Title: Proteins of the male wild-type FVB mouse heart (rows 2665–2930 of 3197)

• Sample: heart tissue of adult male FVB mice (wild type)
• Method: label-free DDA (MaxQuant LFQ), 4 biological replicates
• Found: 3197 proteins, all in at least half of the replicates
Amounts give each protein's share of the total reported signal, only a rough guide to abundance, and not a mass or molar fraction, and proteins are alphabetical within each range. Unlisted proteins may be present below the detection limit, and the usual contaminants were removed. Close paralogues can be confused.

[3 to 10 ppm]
{"Gene name": "1110002E22Rik", "Protein name": "Uncharacterized protein C4orf54 homolog"}
{"Gene name": "Abcd1", "Protein name": "ATP-binding cassette sub-family D member 1"}
{"Gene name": "Adam9", "Protein name": "Disintegrin and metalloproteinase domain-containing protein 9"}
{"Gene name": "Adpgk", "Protein name": "ADP-dependent glucokinase"}
{"Gene name": "Ahsa2", "Protein name": "Activator of 90 kDa heat shock protein ATPase homolog 2"}
{"Gene name": "Alas1", "Protein name": "5-aminolevulinate synthase, non-specific, mitochondrial"}
{"Gene name": "Aldh1l2", "Protein name": "Mitochondrial 10-formyltetrahydrofolate dehydrogenase"}
{"Gene name": "Alpk2", "Protein name": "Alpha-protein kinase 2"}
{"Gene name": "Ambp", "Protein name": "Protein AMBP"}
{"Gene name": "Ap1g1", "Protein name": "AP-1 complex subunit gamma-1"}
{"Gene name": "Appl2", "Protein name": "DCC-interacting protein 13-beta"}
{"Gene name": "Aqp7", "Protein name": "Aquaporin-7"}
{"Gene name": "Arhgap1", "Protein name": "Rho GTPase-activating protein 1"}
{"Gene name": "Arhgap18", "Protein name": "Rho GTPase-activating protein 18"}
{"Gene name": "Arl3", "Protein name": "ADP-ribosylation factor-like protein 3"}
{"Gene name": "Asl", "Protein name": "Argininosuccinate lyase"}
{"Gene name": "Atp13a1", "Protein name": "Endoplasmic reticulum transmembrane helix translocase"}
{"Gene name": "Atp2a3", "Protein name": "Sarcoplasmic/endoplasmic reticulum calcium ATPase 3"}
{"Gene name": "Atxn2l", "Protein name": "Ataxin-2-like protein"}
{"Gene name": "Bax", "Protein name": "Apoptosis regulator BAX"}
{"Gene name": "Baz1b", "Protein name": "Tyrosine-protein kinase BAZ1B"}
{"Gene name": "Bcas3", "Protein name": "BCAS3 microtubule associated cell migration factor"}
{"Gene name": "Bpgm", "Protein name": "Bisphosphoglycerate mutase"}
{"Gene name": "Bub3", "Protein name": "Mitotic checkpoint protein BUB3"}
{"Gene name": "C6", "Protein name": "Complement component C6"}
{"Gene name": "Cad", "Protein name": "Multifunctional protein CAD"}
{"Gene name": "Ccdc93", "Protein name": "Coiled-coil domain-containing protein 93"}
{"Gene name": "Cdc42ep1", "Protein name": "Cdc42 effector protein 1"}
{"Gene name": "Cdc5l", "Protein name": "Cell division cycle 5-like protein"}
{"Gene name": "Chd4", "Protein name": "Chromodomain-helicase-DNA-binding protein 4"}
{"Gene name": "Cmpk2", "Protein name": "UMP-CMP kinase 2, mitochondrial"}
{"Gene name": "Cnn3", "Protein name": "Calponin-3"}
{"Gene name": "Cnst", "Protein name": "Consortin"}
{"Gene name": "Commd10", "Protein name": "COMM domain-containing protein 10"}
{"Gene name": "Cope", "Protein name": "Coatomer subunit epsilon"}
{"Gene name": "Copg2", "Protein name": "Coatomer subunit gamma-2"}
{"Gene name": "Corin", "Protein name": "Atrial natriuretic peptide-converting enzyme"}
{"Gene name": "Creld1", "Protein name": "Protein disulfide isomerase Creld1"}
{"Gene name": "Cyb5b", "Protein name": "Cytochrome b5 type B"}
{"Gene name": "Czib", "Protein name": "CXXC motif containing zinc binding protein"}
{"Gene name": "Dcaf11", "Protein name": "DDB1- and CUL4-associated factor 11"}
{"Gene name": "Ddx46", "Protein name": "Probable ATP-dependent RNA helicase DDX46"}
{"Gene name": "Dhx29", "Protein name": "ATP-dependent RNA helicase DHX29"}
{"Gene name": "Dnajb5", "Protein name": "DnaJ homolog subfamily B member 5"}
{"Gene name": "Dnajc13", "Protein name": "DnaJ heat shock protein family (Hsp40) member C13"}
{"Gene name": "Dock6", "Protein name": "Dedicator of cytokinesis protein 6"}
{"Gene name": "Dohh", "Protein name": "Deoxyhypusine hydroxylase"}
{"Gene name": "Drap1", "Protein name": "Dr1-associated corepressor"}
{"Gene name": "Efnb1", "Protein name": "Ephrin-B1"}
{"Gene name": "Eif4g3", "Protein name": "Eukaryotic translation initiation factor 4 gamma 3"}
{"Gene name": "Entpd1", "Protein name": "Ectonucleoside triphosphate diphosphohydrolase 1"}
{"Gene name": "Eral1", "Protein name": "GTPase Era, mitochondrial"}
{"Gene name": "Erc1", "Protein name": "ELKS/Rab6-interacting/CAST family member 1"}
{"Gene name": "Faf2", "Protein name": "FAS-associated factor 2"}
{"Gene name": "Fam114a2", "Protein name": "Protein FAM114A2"}
{"Gene name": "Fasn", "Protein name": "Fatty acid synthase"}
{"Gene name": "Fbln1", "Protein name": "Fibulin-1"}
{"Gene name": "Fcgrt", "Protein name": "IgG receptor FcRn large subunit p51"}
{"Gene name": "Fcho2", "Protein name": "F-BAR domain only protein 2"}
{"Gene name": "Fdps", "Protein name": "Farnesyl pyrophosphate synthase"}
{"Gene name": "G6pdx", "Protein name": "Glucose-6-phosphate 1-dehydrogenase X"}
{"Gene name": "Gba1", "Protein name": "Lysosomal acid glucosylceramidase"}
{"Gene name": "Gclm", "Protein name": "Glutamate--cysteine ligase regulatory subunit"}
{"Gene name": "Gfod1", "Protein name": "Glucose-fructose oxidoreductase domain-containing protein 1"}
{"Gene name": "Gga2", "Protein name": "ADP-ribosylation factor-binding protein GGA2"}
{"Gene name": "Ggt5", "Protein name": "Glutathione hydrolase 5 proenzyme"}
{"Gene name": "Gmpr2", "Protein name": "GMP reductase 2"}
{"Gene name": "Gosr2", "Protein name": "Golgi SNAP receptor complex member 2"}
{"Gene name": "Grb10", "Protein name": "Growth factor receptor-bound protein 10"}
{"Gene name": "Gsk3a", "Protein name": "Glycogen synthase kinase-3 alpha"}
{"Gene name": "Hs1bp3", "Protein name": "HCLS1-binding protein 3"}
{"Gene name": "Igfals", "Protein name": "Insulin-like growth factor-binding protein complex acid labile subunit"}
{"Gene name": "Ighm", "Protein name": "Immunoglobulin heavy constant mu"}
{"Gene name": "Ilf2", "Protein name": "Interleukin enhancer-binding factor 2"}
{"Gene name": "Impdh2", "Protein name": "Inosine-5'-monophosphate dehydrogenase 2"}
{"Gene name": "Ipo9", "Protein name": "Importin-9"}
{"Gene name": "Itga5", "Protein name": "Integrin alpha-5"}
{"Gene name": "Itpa", "Protein name": "Inosine triphosphate pyrophosphatase"}
{"Gene name": "Itsn1", "Protein name": "Intersectin-1"}
{"Gene name": "Klhl31", "Protein name": "Kelch-like protein 31"}
{"Gene name": "Kpna6/Kpna1", "Protein name": "Importin subunit alpha-7"}
{"Gene name": "L3hypdh", "Protein name": "Trans-L-3-hydroxyproline dehydratase"}
{"Gene name": "Lamp1", "Protein name": "Lysosome-associated membrane glycoprotein 1"}
{"Gene name": "Lancl2", "Protein name": "LanC-like protein 2"}
{"Gene name": "Ldah", "Protein name": "Lipid droplet-associated hydrolase"}
{"Gene name": "Lifr", "Protein name": "Leukemia inhibitory factor receptor"}
{"Gene name": "Lima1", "Protein name": "LIM domain and actin-binding protein 1"}
{"Gene name": "Magt1", "Protein name": "Dolichyl-diphosphooligosaccharide--protein glycosyltransferase subunit MAGT1"}
{"Gene name": "Map2k2", "Protein name": "Dual specificity mitogen-activated protein kinase kinase 2"}
{"Gene name": "Mapk9", "Protein name": "Mitogen-activated protein kinase 9"}
{"Gene name": "Mblac2", "Protein name": "Acyl-coenzyme A thioesterase MBLAC2"}
{"Gene name": "Methig1", "Protein name": "Methyltransferase hypoxia inducible domain containing 1"}
{"Gene name": "Mief1", "Protein name": "Mitochondrial dynamics protein MID51"}
{"Gene name": "Mkrn2", "Protein name": "E3 ubiquitin-protein ligase makorin-2"}
{"Gene name": "Mogs", "Protein name": "Mannosyl-oligosaccharide glucosidase"}
{"Gene name": "Mpp1", "Protein name": "55 kDa erythrocyte membrane protein"}
{"Gene name": "Mprip", "Protein name": "Myosin phosphatase Rho-interacting protein"}
{"Gene name": "Mrpl2", "Protein name": "Large ribosomal subunit protein uL2m"}
{"Gene name": "Mrpl35", "Protein name": "Large ribosomal subunit protein bL35m"}
{"Gene name": "Mrps18b", "Protein name": "Small ribosomal subunit protein mS40"}
{"Gene name": "Mrps26", "Protein name": "Small ribosomal subunit protein mS26"}
{"Gene name": "Mtr", "Protein name": "Methionine synthase"}
{"Gene name": "Myef2", "Protein name": "Myelin expression factor 2"}
{"Gene name": "Nenf", "Protein name": "Neudesin"}
{"Gene name": "Nr3c1", "Protein name": "Glucocorticoid receptor"}
{"Gene name": "Nubp2", "Protein name": "Cytosolic Fe-S cluster assembly factor NUBP2"}
{"Gene name": "Nudcd3", "Protein name": "NudC domain-containing protein 3"}
{"Gene name": "Nup155", "Protein name": "Nuclear pore complex protein Nup155"}
{"Gene name": "Osgep", "Protein name": "tRNA N6-adenosine threonylcarbamoyltransferase"}
{"Gene name": "Parp4", "Protein name": "Protein mono-ADP-ribosyltransferase PARP4"}
{"Gene name": "Pcmtd1", "Protein name": "Protein-L-isoaspartate O-methyltransferase domain-containing protein 1"}
{"Gene name": "Pcolce", "Protein name": "Procollagen C-endopeptidase enhancer 1"}
{"Gene name": "Pdxdc1", "Protein name": "Pyridoxal-dependent decarboxylase domain-containing protein 1"}
{"Gene name": "Pex11b", "Protein name": "Peroxisomal membrane protein 11B"}
{"Gene name": "Pik3r1", "Protein name": "Phosphatidylinositol 3-kinase regulatory subunit alpha"}
{"Gene name": "Plcg2", "Protein name": "1-phosphatidylinositol 4,5-bisphosphate phosphodiesterase gamma-2"}
{"Gene name": "Plpp3", "Protein name": "Phospholipid phosphatase 3"}
{"Gene name": "Polr2b", "Protein name": "DNA-directed RNA polymerase II subunit RPB2"}
{"Gene name": "Pon1", "Protein name": "Serum paraoxonase/arylesterase 1"}
{"Gene name": "Psmb8", "Protein name": "Proteasome subunit beta type-8"}
{"Gene name": "Ptpn12", "Protein name": "Tyrosine-protein phosphatase non-receptor type 12"}
{"Gene name": "Ptprm", "Protein name": "Receptor-type tyrosine-protein phosphatase mu"}
{"Gene name": "Pycard", "Protein name": "Apoptosis-associated speck-like protein containing a CARD"}
{"Gene name": "Q0VG49", "Protein name": "Uncharacterized protein C15orf61 homolog"}
{"Gene name": "Ranbp3", "Protein name": "Ran-binding protein 3"}
{"Gene name": "Rap1gds1", "Protein name": "Rap1 GTPase-GDP dissociation stimulator 1"}
{"Gene name": "Rbbp7", "Protein name": "Histone-binding protein RBBP7"}
{"Gene name": "Rbbp9", "Protein name": "Serine hydrolase RBBP9"}
{"Gene name": "Rbmx/Rbmxl1", "Protein name": "RNA-binding motif protein, X chromosome"}
{"Gene name": "Retn", "Protein name": "Resistin"}
{"Gene name": "Rhob", "Protein name": "Rho-related GTP-binding protein RhoB"}
{"Gene name": "Rpa1", "Protein name": "Replication protein A 70 kDa DNA-binding subunit"}
{"Gene name": "Sbf1", "Protein name": "Myotubularin-related protein 5"}
{"Gene name": "Scfd2", "Protein name": "Sec1 family domain-containing protein 2"}
{"Gene name": "Scrn2", "Protein name": "Secernin-2"}
{"Gene name": "Sec24b", "Protein name": "SEC24 homolog B, COPII coat complex component"}
{"Gene name": "Sephs2", "Protein name": "Selenide, water dikinase 2"}
{"Gene name": "Serpina3m", "Protein name": "Serine protease inhibitor A3M"}
{"Gene name": "Serpind1", "Protein name": "Heparin cofactor 2"}
{"Gene name": "Serpinf1", "Protein name": "Pigment epithelium-derived factor"}
{"Gene name": "Skic2", "Protein name": "Superkiller complex protein 2"}
{"Gene name": "Slc25a10", "Protein name": "Mitochondrial dicarboxylate carrier"}
{"Gene name": "Smad2/Smad3/Smad9", "Protein name": "Mothers against decapentaplegic homolog 2"}
{"Gene name": "Smarca2", "Protein name": "SWI/SNF-related matrix-associated actin-dependent regulator of chromatin subfamily A member 2"}
{"Gene name": "Smc3", "Protein name": "Structural maintenance of chromosomes protein 3"}
{"Gene name": "Smyd2", "Protein name": "N-lysine methyltransferase SMYD2"}
{"Gene name": "Snf8", "Protein name": "Vacuolar-sorting protein SNF8"}
{"Gene name": "Sntb1", "Protein name": "Beta-1-syntrophin"}
{"Gene name": "Snw1", "Protein name": "SNW domain-containing protein 1"}
{"Gene name": "Snx9", "Protein name": "Sorting nexin-9"}
{"Gene name": "Spef2", "Protein name": "Sperm flagellar 2"}
{"Gene name": "Srp68", "Protein name": "Signal recognition particle subunit SRP68"}
{"Gene name": "Stab1", "Protein name": "Stabilin-1"}
{"Gene name": "Strip2", "Protein name": "Striatin-interacting proteins 2"}
{"Gene name": "Strn4", "Protein name": "Striatin-4"}
{"Gene name": "Swap70", "Protein name": "Switch-associated protein 70"}
{"Gene name": "Syk", "Protein name": "Tyrosine-protein kinase SYK"}
{"Gene name": "Synj1", "Protein name": "Synaptojanin-1"}
{"Gene name": "Tcp11l2", "Protein name": "T-complex protein 11-like protein 2"}
{"Gene name": "Tesc", "Protein name": "Calcineurin B homologous protein 3"}
{"Gene name": "Them4", "Protein name": "Acyl-coenzyme A thioesterase THEM4"}
{"Gene name": "Thnsl1", "Protein name": "Threonine synthase-like 1"}
{"Gene name": "Tial1", "Protein name": "Nucleolysin TIAR"}
{"Gene name": "Timm10", "Protein name": "Mitochondrial import inner membrane translocase subunit Tim10"}
{"Gene name": "Timm17b", "Protein name": "Mitochondrial import inner membrane translocase subunit Tim17-B"}
{"Gene name": "Tmco1", "Protein name": "Calcium load-activated calcium channel"}
{"Gene name": "Tmed5", "Protein name": "Transmembrane emp24 domain-containing protein 5"}
{"Gene name": "Tmx3", "Protein name": "Protein disulfide-isomerase TMX3"}
{"Gene name": "Trappc11", "Protein name": "Trafficking protein particle complex subunit 11"}
{"Gene name": "Trip12", "Protein name": "E3 ubiquitin-protein ligase TRIP12"}
{"Gene name": "Tsc22d4", "Protein name": "TSC22 domain family protein 4"}
{"Gene name": "Tsnax", "Protein name": "Translin-associated protein X"}
{"Gene name": "Tubb1", "Protein name": "Tubulin beta-1 chain"}
{"Gene name": "Tubb6", "Protein name": "Tubulin beta-6 chain"}
{"Gene name": "Ubap2", "Protein name": "Ubiquitin-associated protein 2"}
{"Gene name": "Ube2o", "Protein name": "(E3-independent) E2 ubiquitin-conjugating enzyme UBE2O"}
{"Gene name": "Ubxn4", "Protein name": "UBX domain-containing protein 4"}
{"Gene name": "Usp19", "Protein name": "Ubiquitin carboxyl-terminal hydrolase 19"}
{"Gene name": "Usp2", "Protein name": "Ubiquitin carboxyl-terminal hydrolase 2"}
{"Gene name": "Vps11", "Protein name": "Vacuolar protein sorting-associated protein 11 homolog"}
{"Gene name": "Wasl", "Protein name": "Actin nucleation-promoting factor WASL"}
{"Gene name": "Wdr82", "Protein name": "WD repeat-containing protein 82"}
{"Gene name": "Wdtc1", "Protein name": "WD and tetratricopeptide repeats protein 1"}
{"Gene name": "Zc3h15", "Protein name": "Zinc finger CCCH domain-containing protein 15"}
{"Gene name": "Znf207", "Protein name": "BUB3-interacting and GLEBS motif-containing protein ZNF207"}

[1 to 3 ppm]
{"Gene": "Abcc4", "Description": "ATP-binding cassette sub-family C member 4"}
{"Gene": "Abi3bp", "Description": "ABI family member 3 binding protein"}
{"Gene": "Adcy9", "Description": "Adenylate cyclase type 9"}
{"Gene": "Agps", "Description": "Alkyldihydroxyacetonephosphate synthase, peroxisomal"}
{"Gene": "Aprt", "Description": "Adenine phosphoribosyltransferase"}
{"Gene": "Arhgef1", "Description": "Rho guanine nucleotide exchange factor 1"}
{"Gene": "Arhgef12", "Description": "Rho guanine nucleotide exchange factor 12"}
{"Gene": "Birc6", "Description": "Dual E2 ubiquitin-conjugating enzyme/E3 ubiquitin-protein ligase BIRC6"}
{"Gene": "Bles03", "Description": "UPF0696 protein C11orf68 homolog"}
{"Gene": "Bri3bp", "Description": "BRI3-binding protein"}
{"Gene": "Camk2a", "Description": "Calcium/calmodulin-dependent protein kinase type II subunit alpha"}
{"Gene": "Camk2b", "Description": "Calcium/calmodulin-dependent protein kinase type II subunit beta"}
{"Gene": "Cog5", "Description": "Conserved oligomeric Golgi complex subunit 5"}
{"Gene": "D17h6s53e", "Description": "Uncharacterized protein C6orf47 homolog"}
{"Gene": "Dmac2", "Description": "Distal membrane-arm assembly complex protein 2"}
{"Gene": "Emc4", "Description": "ER membrane protein complex subunit 4"}
{"Gene": "Ergic1", "Description": "Endoplasmic reticulum-Golgi intermediate compartment protein 1"}
{"Gene": "Exoc5", "Description": "Exocyst complex component 5"}
{"Gene": "Fars2", "Description": "Phenylalanine--tRNA ligase, mitochondrial"}
{"Gene": "Fmnl1", "Description": "Formin-like protein 1"}
{"Gene": "Gmppa", "Description": "Mannose-1-phosphate guanylyltransferase regulatory subunit alpha"}
{"Gene": "Golga7", "Description": "Golgin subfamily A member 7"}
{"Gene": "Gripap1", "Description": "GRIP1-associated protein 1"}
{"Gene": "Gtpbp3", "Description": "5-taurinomethyluridine-[tRNA] synthase subunit GTPB3, mitochondrial"}
{"Gene": "Gucy1a1", "Description": "Guanylate cyclase soluble subunit alpha-1"}
{"Gene": "Guk1", "Description": "Guanylate kinase"}
{"Gene": "H2-Aa", "Description": "H-2 class II histocompatibility antigen, A-Q alpha chain"}
{"Gene": "H2-Ab1", "Description": "H-2 class II histocompatibility antigen, A-Q beta chain"}
{"Gene": "Hdhd3", "Description": "Haloacid dehalogenase-like hydrolase domain-containing protein 3"}
{"Gene": "Hip1", "Description": "Huntingtin-interacting protein 1"}
{"Gene": "Ifitm3/Ifitm2", "Description": "Interferon-induced transmembrane protein 3"}
{"Gene": "Ipo4", "Description": "Importin-4"}
{"Gene": "Isyna1", "Description": "Inositol-3-phosphate synthase 1"}
{"Gene": "Lrrc8a", "Description": "Volume-regulated anion channel subunit LRRC8A"}
{"Gene": "Map4k4", "Description": "Mitogen-activated protein kinase kinase kinase kinase 4"}
{"Gene": "Mfap5", "Description": "Microfibrillar-associated protein 5"}
{"Gene": "Mrpl49", "Description": "Large ribosomal subunit protein mL49"}
{"Gene": "Myo6", "Description": "Unconventional myosin-VI"}
{"Gene": "Naa35", "Description": "N-alpha-acetyltransferase 35, NatC auxiliary subunit"}
{"Gene": "Ncam1", "Description": "Neural cell adhesion molecule 1"}
{"Gene": "Ncln", "Description": "BOS complex subunit NCLN"}
{"Gene": "Ncstn", "Description": "Nicastrin"}
{"Gene": "Nsun4", "Description": "5-cytosine rRNA methyltransferase NSUN4"}
{"Gene": "Nt5c", "Description": "5'(3')-deoxyribonucleotidase, cytosolic type"}
{"Gene": "Nudt9", "Description": "ADP-ribose pyrophosphatase, mitochondrial"}
{"Gene": "Papss2", "Description": "Bifunctional 3'-phosphoadenosine 5'-phosphosulfate synthase 2"}
{"Gene": "Phospho1", "Description": "Phosphoethanolamine/phosphocholine phosphatase"}
{"Gene": "Plod1", "Description": "Procollagen-lysine,2-oxoglutarate 5-dioxygenase 1"}
{"Gene": "Ppm1g", "Description": "Protein phosphatase 1G"}
{"Gene": "Ppp3cb", "Description": "Serine/threonine-protein phosphatase 2B catalytic subunit beta isoform"}
{"Gene": "Prkcq", "Description": "Protein kinase C theta type"}
{"Gene": "Prpf4", "Description": "U4/U6 small nuclear ribonucleoprotein Prp4"}
{"Gene": "Pygl", "Description": "Glycogen phosphorylase, liver form"}
{"Gene": "Rae1", "Description": "mRNA export factor"}
{"Gene": "Rars2", "Description": "Probable arginine--tRNA ligase, mitochondrial"}
{"Gene": "Rbm25", "Description": "RNA-binding protein 25"}
{"Gene": "Rnf7", "Description": "RING-box protein 2"}
{"Gene": "RO60", "Description": "RNA-binding protein Ro60"}
{"Gene": "Rprd1b", "Description": "Regulation of nuclear pre-mRNA domain-containing protein 1B"}
{"Gene": "S100a9", "Description": "Protein S100-A9"}
{"Gene": "Sdhaf4", "Description": "Succinate dehydrogenase assembly factor 4, mitochondrial"}
{"Gene": "Sec23b", "Description": "Protein transport protein Sec23B"}
{"Gene": "Septin6", "Description": "Septin-6"}
{"Gene": "Sh3gl1", "Description": "Endophilin-A2"}
{"Gene": "Slc12a2", "Description": "Solute carrier family 12 member 2"}
{"Gene": "Slfn5", "Description": "Schlafen family member 5"}
{"Gene": "Snx6", "Description": "Sorting nexin-6"}
{"Gene": "Spag7", "Description": "Sperm-associated antigen 7"}
{"Gene": "Stx6", "Description": "Syntaxin-6"}
{"Gene": "Surf1", "Description": "Surfeit locus protein 1"}
{"Gene": "Tbcc", "Description": "Tubulin-specific chaperone C"}
{"Gene": "Th", "Description": "Tyrosine 3-monooxygenase"}
{"Gene": "Thbd", "Description": "Thrombomodulin"}
{"Gene": "Tm9sf4", "Description": "Transmembrane 9 superfamily member 4"}
{"Gene": "Tubg1/Tubg2", "Description": "Tubulin gamma-1 chain"}
{"Gene": "Txnip", "Description": "Thioredoxin-interacting protein"}
{"Gene": "Unc45a", "Description": "Protein unc-45 homolog A"}
{"Gene": "Usp39", "Description": "Ubiquitin carboxyl-terminal hydrolase 39"}
{"Gene": "Vps26c", "Description": "Vacuolar protein sorting-associated protein 26C"}
{"Gene": "Wls", "Description": "Protein wntless homolog"}
{"Gene": "Zc3h7b", "Description": "Zinc finger CCCH type containing 7B"}